# Proteins of intermediate monocytes sorted from the blood of healthy humans (rows 1–186 of 4108)

Intermediate monocytes, the CD14-bright, CD16-positive subset between classical and non-classical monocytes, were isolated from the peripheral blood of healthy donors by fluorescence-activated cell sorting. They served as controls in a study of monocyte subsets in systemic lupus erythematosus. The sorted cells were lysed in hot SDS, digested with trypsin and measured by label-free data-independent acquisition mass spectrometry.

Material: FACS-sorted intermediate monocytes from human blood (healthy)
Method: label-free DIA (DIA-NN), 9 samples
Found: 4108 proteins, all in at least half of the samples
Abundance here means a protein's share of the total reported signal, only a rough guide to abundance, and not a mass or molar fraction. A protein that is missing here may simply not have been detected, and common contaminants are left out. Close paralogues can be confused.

| rank | gene | description | share (ppm) | seen in |
| --- | --- | --- | --- | --- |
| 1 | H2BC5/H2BC14 | Histone H2B type 1-D | 110000 | 9/9 |
| 2 | H4C1 | Histone H4 | 74000 | 9/9 |
| 3 | H2BK1/H2BC5/H2BC26/… | Histone H2B type 2-K1 | 68000 | 9/9 |
| 4 | H3-3A | Histone H3.3 | 51000 | 9/9 |
| 5 | H1-4/H1-3/H1-2 | Histone H1.4 | 37000 | 9/9 |
| 6 | H2AX | Histone H2AX | 22000 | 9/9 |
| 7 | ACTB/ACTG1 | Actin, cytoplasmic 1 | 21000 | 9/9 |
| 8 | H1-5 | Histone H1.5 | 19000 | 9/9 |
| 9 | VIM | Vimentin | 11000 | 9/9 |
| 10 | LYZ | Lysozyme C | 10000 | 9/9 |
| 11 | PFN1 | Profilin-1 | 9600 | 9/9 |
| 12 | ENO1 | Alpha-enolase | 9000 | 9/9 |
| 13 | GAPDH | Glyceraldehyde-3-phosphate dehydrogenase | 7100 | 9/9 |
| 14 | H2BC26 | Histone H2B type 3-B | 6300 | 9/9 |
| 15 | S100A8 | Protein S100-A8 | 6300 | 9/9 |
| 16 | MNDA | Myeloid cell nuclear differentiation antigen | 6200 | 9/9 |
| 17 | COTL1 | Coactosin-like protein | 4600 | 9/9 |
| 18 | TUBA1C | Tubulin alpha-1C chain | 4500 | 9/9 |
| 19 | PKM | Pyruvate kinase PKM | 4400 | 9/9 |
| 20 | CORO1A | Coronin-1A | 4300 | 9/9 |
| 21 | AHSA1 | Activator of 90 kDa heat shock protein ATPase homolog 1 | 3800 | 9/9 |
| 22 | PPIA | Peptidyl-prolyl cis-trans isomerase A | 3800 | 9/9 |
| 23 | MYH9 | Myosin-9 | 3800 | 9/9 |
| 24 | H3-7 | Histone H3-7 | 3700 | 9/9 |
| 25 | ANXA2 | Annexin A2 | 3700 | 9/9 |
| 26 | CAP1 | Adenylyl cyclase-associated protein 1 | 3600 | 9/9 |
| 27 | CFL1 | Cofilin-1 | 3400 | 9/9 |
| 28 | TKT | Transketolase | 3200 | 9/9 |
| 29 | HNRNPA2B1 | Heterogeneous nuclear ribonucleoproteins A2/B1 | 3100 | 9/9 |
| 30 | HNRNPA1 | Heterogeneous nuclear ribonucleoprotein A1 | 3100 | 9/9 |
| 31 | HMGB2 | High mobility group protein B2 | 3000 | 9/9 |
| 32 | MSN | Moesin | 2900 | 9/9 |
| 33 | H2AC21 | Histone H2A type 2-B | 2800 | 9/9 |
| 34 | FLNA | Filamin-A | 2800 | 9/9 |
| 35 | PGK1 | Phosphoglycerate kinase 1 | 2800 | 9/9 |
| 36 | LCP1 | Plastin-2 | 2700 | 9/9 |
| 37 | EEF1A1 | Elongation factor 1-alpha 1 | 2300 | 9/9 |
| 38 | ARHGDIB | Rho GDP-dissociation inhibitor 2 | 2300 | 9/9 |
| 39 | TUBA4A/TUBA1C/TUBA8 | Tubulin alpha-4A chain | 2100 | 9/9 |
| 40 | PDIA3 | Protein disulfide-isomerase A3 | 2100 | 9/9 |
| 41 | RAC2/RAC1 | Ras-related C3 botulinum toxin substrate 2 | 2100 | 9/9 |
| 42 | AHNAK | Neuroblast differentiation-associated protein AHNAK | 2000 | 9/9 |
| 43 | ALDOA | Fructose-bisphosphate aldolase A | 2000 | 9/9 |
| 44 | HNRNPU | Heterogeneous nuclear ribonucleoprotein U | 2000 | 9/9 |
| 45 | HNRNPC | Heterogeneous nuclear ribonucleoproteins C1/C2 | 1800 | 9/9 |
| 46 | HMGB1 | High mobility group protein B1 | 1700 | 9/9 |
| 47 | HSP90AB1 | Heat shock protein HSP 90-beta | 1700 | 9/9 |
| 48 | MACROH2A1 | Core histone macro-H2A.1 | 1700 | 9/9 |
| 49 | MPO | Myeloperoxidase | 1700 | 9/9 |
| 50 | RPS8 | Small ribosomal subunit protein eS8 | 1600 | 9/9 |
| 51 | H1-2 | Histone H1.2 | 1600 | 9/9 |
| 52 | HNRNPD | Heterogeneous nuclear ribonucleoprotein D0 | 1500 | 9/9 |
| 53 | PPIB | Peptidyl-prolyl cis-trans isomerase B | 1500 | 9/9 |
| 54 | H1-3 | Histone H1.3 | 1500 | 9/9 |
| 55 | HSPA8 | Heat shock cognate 71 kDa protein | 1500 | 9/9 |
| 56 | LMNB1 | Lamin-B1 | 1500 | 9/9 |
| 57 | DNAH8 | Dynein axonemal heavy chain 8 | 1500 | 9/9 |
| 58 | RAB33B | Ras-related protein Rab-33B | 1500 | 9/9 |
| 59 | RPL27A | Large ribosomal subunit protein uL15 | 1400 | 9/9 |
| 60 | PGAM1 | Phosphoglycerate mutase 1 | 1400 | 9/9 |
| 61 | TUBB | Tubulin beta chain | 1400 | 9/9 |
| 62 | H1-10 | Histone H1.10 | 1400 | 9/9 |
| 63 | SLC25A3 | Solute carrier family 25 member 3 | 1400 | 9/9 |
| 64 | HSPA6 | Heat shock 70 kDa protein 6 | 1400 | 9/9 |
| 65 | RPL6 | Large ribosomal subunit protein eL6 | 1400 | 9/9 |
| 66 | S100A9 | Protein S100-A9 | 1400 | 9/9 |
| 67 | ARHGDIA | Rho GDP-dissociation inhibitor 1 | 1400 | 9/9 |
| 68 | RPS14 | Small ribosomal subunit protein uS11 | 1300 | 9/9 |
| 69 | ATP5F1A | ATP synthase F(1) complex subunit alpha, mitochondrial | 1300 | 9/9 |
| 70 | ACTR2 | Actin-related protein 2 | 1300 | 9/9 |
| 71 | HBD/HBB | Hemoglobin subunit delta | 1300 | 9/9 |
| 72 | RAB14 | Ras-related protein Rab-14 | 1300 | 9/9 |
| 73 | ATP5F1B | ATP synthase F(1) complex subunit beta, mitochondrial | 1300 | 9/9 |
| 74 | HSPA1A/HSPA1B | Heat shock 70 kDa protein 1A | 1300 | 9/9 |
| 75 | H2AZ1/H2AZ2 | Histone H2A.Z | 1300 | 9/9 |
| 76 | PTPN6 | Tyrosine-protein phosphatase non-receptor type 6 | 1200 | 9/9 |
| 77 | GSN | Gelsolin | 1200 | 9/9 |
| 78 | SAMHD1 | Deoxynucleoside triphosphate triphosphohydrolase SAMHD1 | 1200 | 9/9 |
| 79 | WDR1 | WD repeat-containing protein 1 | 1200 | 9/9 |
| 80 | IQGAP1 | Ras GTPase-activating-like protein IQGAP1 | 1200 | 9/9 |
| 81 | CAPZB | F-actin-capping protein subunit beta | 1200 | 9/9 |
| 82 | LTA4H | Leukotriene A-4 hydrolase | 1200 | 9/9 |
| 83 | ANXA5 | Annexin A5 | 1200 | 9/9 |
| 84 | HNRNPM | Heterogeneous nuclear ribonucleoprotein M | 1200 | 9/9 |
| 85 | YWHAZ | 14-3-3 protein zeta/delta | 1200 | 9/9 |
| 86 | RPL18 | Large ribosomal subunit protein eL18 | 1200 | 9/9 |
| 87 | RPL4 | Large ribosomal subunit protein uL4 | 1200 | 9/9 |
| 88 | SRSF1 | Serine/arginine-rich splicing factor 1 | 1200 | 9/9 |
| 89 | RPS18 | Small ribosomal subunit protein uS13 | 1100 | 9/9 |
| 90 | RHOA | Transforming protein RhoA | 1100 | 9/9 |
| 91 | LDHA | L-lactate dehydrogenase A chain | 1100 | 9/9 |
| 92 | SERPINB1 | Leukocyte elastase inhibitor | 1100 | 9/9 |
| 93 | HSPA5 | Endoplasmic reticulum chaperone BiP | 1100 | 9/9 |
| 94 | ARPC4 | Actin-related protein 2/3 complex subunit 4 | 1000 | 9/9 |
| 95 | RAN | GTP-binding nuclear protein Ran | 1000 | 9/9 |
| 96 | HSP90AA1 | Heat shock protein HSP 90-alpha | 1000 | 9/9 |
| 97 | RPS6 | Small ribosomal subunit protein eS6 | 1000 | 9/9 |
| 98 | RPL14 | Large ribosomal subunit protein eL14 | 1000 | 9/9 |
| 99 | NCL | Nucleolin | 1000 | 9/9 |
| 100 | TMSB4X | Thymosin beta-4 | 1000 | 9/9 |
| 101 | S100A6 | Protein S100-A6 | 1000 | 9/9 |
| 102 | RAP1B/RAP1A | Ras-related protein Rap-1b | 1000 | 9/9 |
| 103 | HNRNPA3 | Heterogeneous nuclear ribonucleoprotein A3 | 1000 | 9/9 |
| 104 | HSP90B1 | Endoplasmin | 1000 | 9/9 |
| 105 | TPI1 | Triosephosphate isomerase | 1000 | 9/9 |
| 106 | RPL22 | Large ribosomal subunit protein eL22 | 990 | 9/9 |
| 107 | MDH1 | Malate dehydrogenase, cytoplasmic | 980 | 9/9 |
| 108 | EEF2 | Elongation factor 2 | 980 | 9/9 |
| 109 | SLC25A5/SLC25A6 | ADP/ATP translocase 2 | 970 | 9/9 |
| 110 | SH3BGRL3 | SH3 domain-binding glutamic acid-rich-like protein 3 | 950 | 9/9 |
| 111 | RPS25 | Small ribosomal subunit protein eS25 | 940 | 9/9 |
| 112 | SUB1 | Activated RNA polymerase II transcriptional coactivator p15 | 930 | 9/9 |
| 113 | RPS3 | Small ribosomal subunit protein uS3 | 930 | 9/9 |
| 114 | PGD | 6-phosphogluconate dehydrogenase, decarboxylating | 920 | 9/9 |
| 115 | TMPO | Lamina-associated polypeptide 2, isoform alpha | 920 | 9/9 |
| 116 | SNRPD2 | Small nuclear ribonucleoprotein Sm D2 | 920 | 9/9 |
| 117 | GNAI2 | Guanine nucleotide-binding protein G(i) subunit alpha-2 | 900 | 9/9 |
| 118 | SAFB2 | Scaffold attachment factor B2 | 900 | 9/9 |
| 119 | RPS26 | Small ribosomal subunit protein eS26 | 880 | 9/9 |
| 120 | ANXA1 | Annexin A1 | 860 | 9/9 |
| 121 | CPPED1 | Serine/threonine-protein phosphatase CPPED1 | 860 | 9/9 |
| 122 | RPS3A | Small ribosomal subunit protein eS1 | 850 | 9/9 |
| 123 | S100A4 | Protein S100-A4 | 850 | 9/9 |
| 124 | FAM120A | Constitutive coactivator of PPAR-gamma-like protein 1 | 840 | 9/9 |
| 125 | RNF213 | E3 ubiquitin-protein ligase RNF213 | 840 | 9/9 |
| 126 | PGM2 | Phosphopentomutase | 830 | 9/9 |
| 127 | CALR | Calreticulin | 820 | 9/9 |
| 128 | ELANE | Neutrophil elastase | 820 | 9/9 |
| 129 | GPI | Glucose-6-phosphate isomerase | 810 | 9/9 |
| 130 | H1-0 | Histone H1.0 | 800 | 9/9 |
| 131 | MDH2 | Malate dehydrogenase, mitochondrial | 800 | 9/9 |
| 132 | HNRNPK | Heterogeneous nuclear ribonucleoprotein K | 800 | 9/9 |
| 133 | ARL6IP5 | PRA1 family protein 3 | 790 | 9/9 |
| 134 | IMPDH2 | Inosine-5'-monophosphate dehydrogenase 2 | 790 | 9/9 |
| 135 | ARPC2 | Actin-related protein 2/3 complex subunit 2 | 790 | 9/9 |
| 136 | APOC3 | Apolipoprotein C-III | 790 | 9/9 |
| 137 | PTPRC | Receptor-type tyrosine-protein phosphatase C | 790 | 9/9 |
| 138 | CAPG | Macrophage-capping protein | 780 | 9/9 |
| 139 | RPL36 | Large ribosomal subunit protein eL36 | 780 | 9/9 |
| 140 | SRSF3 | Serine/arginine-rich splicing factor 3 | 780 | 9/9 |
| 141 | SRSF2 | Serine/arginine-rich splicing factor 2 | 770 | 9/9 |
| 142 | RPS7 | Small ribosomal subunit protein eS7 | 770 | 9/9 |
| 143 | TALDO1 | Transaldolase | 760 | 9/9 |
| 144 | CDC42 | Cell division control protein 42 homolog | 760 | 9/9 |
| 145 | ARPC1B | Actin-related protein 2/3 complex subunit 1B | 750 | 9/9 |
| 146 | FERMT3 | Fermitin family homolog 3 | 750 | 9/9 |
| 147 | RPL7A | Large ribosomal subunit protein eL8 | 750 | 9/9 |
| 148 | RPL31 | Large ribosomal subunit protein eL31 | 730 | 9/9 |
| 149 | RPS4X | Small ribosomal subunit protein eS4, X isoform | 730 | 9/9 |
| 150 | RPL7 | Large ribosomal subunit protein uL30 | 720 | 9/9 |
| 151 | GSTP1 | Glutathione S-transferase P | 720 | 9/9 |
| 152 | RPL19 | Large ribosomal subunit protein eL19 | 720 | 9/9 |
| 153 | ANXA6 | Annexin A6 | 710 | 9/9 |
| 154 | VTN | Vitronectin | 700 | 9/9 |
| 155 | RPS9 | Small ribosomal subunit protein uS4 | 700 | 9/9 |
| 156 | ACTR3 | Actin-related protein 3 | 700 | 9/9 |
| 157 | RPL29 | Large ribosomal subunit protein eL29 | 690 | 9/9 |
| 158 | ARF3/ARF1 | ADP-ribosylation factor 3 | 670 | 9/9 |
| 159 | ITGB2 | Integrin beta-2 | 660 | 9/9 |
| 160 | RPL13 | Large ribosomal subunit protein eL13 | 660 | 9/9 |
| 161 | RAB7A | Ras-related protein Rab-7a | 660 | 9/9 |
| 162 | FKBP2 | Peptidyl-prolyl cis-trans isomerase FKBP2 | 650 | 9/9 |
| 163 | RPL30 | Large ribosomal subunit protein eL30 | 650 | 9/9 |
| 164 | EZR | Ezrin | 640 | 9/9 |
| 165 | CAPZA1 | F-actin-capping protein subunit alpha-1 | 640 | 9/9 |
| 166 | RBMX/RBMXL1 | RNA-binding motif protein, X chromosome | 640 | 9/9 |
| 167 | HNRNPR | Heterogeneous nuclear ribonucleoprotein R | 630 | 9/9 |
| 168 | XRCC6 | X-ray repair cross-complementing protein 6 | 630 | 9/9 |
| 169 | ILF3 | Interleukin enhancer-binding factor 3 | 620 | 9/9 |
| 170 | STS | Steryl-sulfatase | 620 | 6/9 |
| 171 | DDX39A/DDX39B | ATP-dependent RNA helicase DDX39A | 600 | 9/9 |
| 172 | CLTC | Clathrin heavy chain 1 | 600 | 9/9 |
| 173 | CTSS | Cathepsin S | 600 | 9/9 |
| 174 | GAA | Lysosomal alpha-glucosidase | 600 | 9/9 |
| 175 | FCN1 | Ficolin-1 | 600 | 9/9 |
| 176 | RPS27/RPS27L | Small ribosomal subunit protein eS27 | 600 | 9/9 |
| 177 | VDAC1 | Non-selective voltage-gated ion channel VDAC1 | 590 | 9/9 |
| 178 | RPL23A | Large ribosomal subunit protein uL23 | 590 | 9/9 |
| 179 | TUFM | Elongation factor Tu, mitochondrial | 590 | 9/9 |
| 180 | HBB | Hemoglobin subunit beta | 590 | 9/9 |
| 181 | RPL8 | Large ribosomal subunit protein uL2 | 590 | 9/9 |
| 182 | WARS1 | Tryptophan--tRNA ligase, cytoplasmic | 580 | 9/9 |
| 183 | RPL35 | Large ribosomal subunit protein uL29 | 580 | 9/9 |
| 184 | PLEK | Pleckstrin | 580 | 9/9 |
| 185 | MYL12B/MYL12A | Myosin regulatory light chain 12B | 580 | 9/9 |
| 186 | RPL10A | Large ribosomal subunit protein uL1 | 580 | 9/9 |

Histones lead the list, which is common for small numbers of sorted leukocytes with a large nucleus relative to their cytoplasm. Below them sit typical myeloid proteins such as lysozyme, S100-A8, the myeloid nuclear differentiation antigen MNDA, coronin-1A and plastin-2, alongside actin, vimentin and glycolytic enzymes. Cells sorted straight from blood can carry traces of plasma and of other blood cells.